## Tpi1 Triosephosphate isomerase in Rattus norvegicus

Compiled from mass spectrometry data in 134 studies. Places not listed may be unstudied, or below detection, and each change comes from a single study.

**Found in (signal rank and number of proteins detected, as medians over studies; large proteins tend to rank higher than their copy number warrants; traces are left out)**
  frontal cortex  rank 16 of 5800 (2 studies, 5 to 26)
  PC12 cells  rank 24 of 3600 (3 studies, 17 to 77)
  cerebral cortex  rank 26 of 3900 (1 study)
  cultured neuronal cells  rank 34 of 6300 (1 study)
  skeletal muscle  rank 24 of 2600 (2 studies, 16 to 31)
  thymus  rank 30 of 3800 (1 study)
  neocortex  rank 31 of 3300 (1 study)
  nucleus accumbens  rank 44 of 5900 (2 studies, 39 to 48)
  plantaris muscle  rank 20 of 1100 (1 study)
  hippocampus  rank 41 of 4000 (11 studies, middle half 30 to 82)
  NR8383 cells  rank 41 of 3700 (2 studies, 26 to 56)
  NR8383 macrophages  rank 26 of 1300 (1 study)
  medial amygdala  rank 49 of 4500 (1 study)
  cochlea  rank 33 of 2000 (1 study)
  left ventricle  rank 56 of 5400 (1 study)
  muscle  rank 30 of 1400 (1 study)
  cardiomyocytes  rank 44 of 3000 (3 studies, 23 to 120)
  left atrium  rank 61 of 5600 (1 study)
  brain  rank 45 of 3000 (8 studies, middle half 36 to 67)
  retina  rank 20 of 520 (2 studies, 10 to 31)
  astrocytes  rank 44 of 2200 (2 studies, 33 to 54)
  right atrium  rank 71 of 5700 (1 study)
  gastrocnemius muscle  rank 19 of 400 (1 study)
  spinal cord  rank 73 of 5500 (4 studies, 51 to 120)
  medial prefrontal cortex  rank 69 of 4500 (1 study)
  C6 cells  rank 35 of 1100 (2 studies, 11 to 59)
  tibialis anterior muscle  rank 29 of 640 (1 study)
  neurointermediate lobe of pituitary  rank 100 of 7400 (2 studies, 71 to 130)
  kidney  rank 74 of 4000 (6 studies, 70 to 300)
  heart left ventricle  rank 66 of 3000 (6 studies, 26 to 130)
  lateral septum  rank 77 of 3800 (1 study)
  visual cortex  rank 56 of 1900 (1 study)
  cortical neurons  rank 78 of 3300 (2 studies, 68 to 87)
  heart ventricle  rank 63 of 2100 (1 study)
  spinal dorsal horn  rank 59 of 1700 (1 study)
  heart  rank 72 of 2100 (13 studies, middle half 69 to 100)
  RCS cells  rank 94 of 3400 (1 study)
  R28 cells  rank 110 of 4200 (1 study)
  intestinal fluid  rank 36 of 480 (1 study)
  trigeminal ganglion  rank 130 of 4800 (1 study)
  ovary  rank 98 of 2400 (1 study)
  right ventricle  rank 110 of 3200 (2 studies, 69 to 160)
  INS-1E cells  rank 180 of 6300 (2 studies, 120 to 240)
  submandibular gland  rank 160 of 4700 (1 study)
  ependymal cells  rank 83 of 1100 (1 study)
  testis  rank 140 of 3000 (4 studies, 94 to 200)
  cerebellum molecular layer  rank 180 of 5100 (1 study)
  cardiac fibroblasts  rank 140 of 2800 (1 study)
  bone marrow mesenchymal stromal cells  rank 220 of 7300 (1 study)
  INS-1 cells  rank 190 of 5000 (1 study)
  colon  rank 120 of 1800 (1 study)
  liver  rank 150 of 2900 (12 studies, middle half 120 to 180)
  primary hepatocytes  rank 130 of 2200 (1 study)
  oligodendrocyte precursor cells  rank 170 of 3400 (1 study)
  spleen  rank 160 of 2600 (1 study)
  periodontal ligament  rank 45 of 190 (1 study)
  cerebellar white matter  rank 230 of 4900 (1 study)
  INS-1 832/13 cells  rank 200 of 3200 (1 study)
  lung  rank 250 of 5100 (3 studies, 120 to 310)
  kidney tubules  rank 270 of 5900 (1 study)
  liver microtissues  rank 120 of 880 (1 study)
  cardiomyocyte-neuron co-culture  rank 200 of 2500 (1 study)
  skin  rank 120 of 780 (1 study)
  primitive heart tube  rank 360 of 7100 (1 study)
  cerebrospinal fluid  rank 120 of 730 (2 studies, 100 to 130)
  prostate  rank 300 of 3900 (1 study)
  heart primordium  rank 420 of 7200 (1 study)
  atrial cardiomyocytes  rank 330 of 4400 (1 study)
  glomerulus  rank 470 of 6200 (1 study)
  blood  rank 240 of 1400 (1 study)
  bronchoalveolar lavage fluid  rank 160 of 470 (1 study)
  urine  rank 400 of 1900 (1 study)
  saliva  rank 210 of 360 (1 study)
  biotube graft  rank 630 of 1600 (1 study)
  Sertoli cells  rank 2200 of 4400 (1 study)

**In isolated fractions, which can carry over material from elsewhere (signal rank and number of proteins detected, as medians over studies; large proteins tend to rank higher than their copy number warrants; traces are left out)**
  outer renal cortex, depleted of abundant proteins  rank 13 of 1500 (1 study)
  juxtamedullary renal cortex, depleted of abundant proteins  rank 13 of 1500 (1 study)
  NR8383 cells, culture medium  rank 9 of 450 (1 study)
  INS-1E cells, cytoplasm  rank 56 of 6800 (1 study)
  NR8383 macrophages, culture medium  rank 16 of 540 (1 study)
  frontal cortex, synaptosomes  rank 59 of 6700 (1 study)
  prefrontal cortex, synaptosol  rank 37 of 850 (1 study)
  cultured neuronal cells, culture medium  rank 72 of 2900 (1 study)
  striatum, membranes  rank 66 of 2400 (1 study)
  spermatids, manchette  rank 57 of 1700 (1 study)
  prefrontal cortex, non-synaptic mitochondria  rank 43 of 960 (1 study)
  neonatal ventricular myocytes, culture medium  rank 35 of 620 (1 study)
  PC12 cells, culture medium  rank 56 of 1600 (2 studies, 33 to 80)
  hippocampus, synaptosomes  rank 68 of 2100 (1 study)
  C6 cells, culture medium  rank 39 of 630 (1 study)
  prefrontal cortex, cytosol  rank 59 of 1200 (2 studies)
  urine, extracellular vesicles  rank 54 of 410 (1 study)
  hippocampus, synaptoneurosomes  rank 190 of 3800 (1 study)
  primary hepatocytes, culture medium  rank 85 of 720 (1 study)
  cultured neurons, membranes  rank 150 of 2300 (1 study)
  heart, mitochondria  rank 120 of 790 (1 study)
  prefrontal cortex, synaptosomes  rank 190 of 1800 (1 study)
  liver, microsomes  rank 800 of 5400 (1 study)
  L6 myoblasts, membranes  rank 970 of 6200 (1 study)

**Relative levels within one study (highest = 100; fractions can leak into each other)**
  skeletal muscle 100, heart 26, brain 18, kidney 11, down to lung 2
  skeletal muscle 100, kidney 17, testis 6, lung 3
  brain 100, kidney 63, liver 42, testis 30
  fractions of INS-1E cells: cytoplasm 100, whole 30, membranes 1, nucleus 1

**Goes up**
  3 days of differentiation vs undifferentiated myoblasts [membrane-enriched fraction of rat L6 myoblast cell line differentiated into myotubes]: 1.9× (n=3)
  7-day myotubes vs undifferentiated myoblasts [membrane-enriched fraction of rat L6 myoblast cell line differentiated into myotubes]: 3.8× (n=3)
  6 days of differentiation vs undifferentiated [primary oligodendrocyte precursor cells from neonatal rat cortex, differentiated in culture]: 1.6× (n=2)

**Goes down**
  bile acid diet (1% w/w, 10 days) vs control diet [colonic epithelial cells isolated from male Wistar Munich rats]: 1.5× (n=5)
  Tbx18 transduction vs GFP transduction [neonatal rat ventricular myocytes in culture]: 1.7× (n=5)

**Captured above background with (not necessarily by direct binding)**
  biotinylated (+H2O2) vs non-activated (-H2O2) Cavβ2b-APEX2 pull-down [streptavidin pull-downs from adult rat cardiomyocytes expressing Cavβ2b-V5-APEX2, treated with biotin-phenol]: 34× (n=3)

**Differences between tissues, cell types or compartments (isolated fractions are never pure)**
  synaptic vesicle fraction vs synaptosome fraction [Rattus norvegicus brain]: 20× lower (n=3)
  brain vs liver [Rattus norvegicus]: 2.2× higher (n=3)
  C6 glioma cells vs astrocytes [Rattus norvegicus]: 2.6× higher (n=11)
  cardiac fibroblasts vs cardiomyocytes [Rattus norvegicus]: 2.9× lower (n=3)
  cytoplasm vs total lysate [Rattus norvegicus INS-1E cells]: 2.4× higher (n=3)
  membrane fraction vs total lysate [Rattus norvegicus INS-1E cells]: 56× lower (n=3)
  nucleus vs total lysate [Rattus norvegicus INS-1E cells]: 54× lower (n=3)
  kidney vs lung [Rattus norvegicus]: 5× higher (n=8, technical repeats)
  tubules vs glomeruli, after ex vivo perifusion [Rattus norvegicus]: 2.3× higher (n=3)
  left atrium vs left ventricle [heart tissue of rats]: 1.6× lower (n=3)
  liver vs brain [Rattus norvegicus]: 2.2× lower (n=8, technical repeats)
  lung vs kidney [Rattus norvegicus]: 5.2× lower (n=4)
  skeletal muscle vs liver, both fresh frozen [Rattus norvegicus]: 13× higher (n=4)
  skeletal muscle vs heart [Rattus norvegicus]: 4.6× higher (n=8, technical repeats)
  leg muscle vs kidney [Rattus norvegicus]: 6.6× higher (n=4)
  testis vs kidney [Rattus norvegicus]: 2.5× lower (n=4)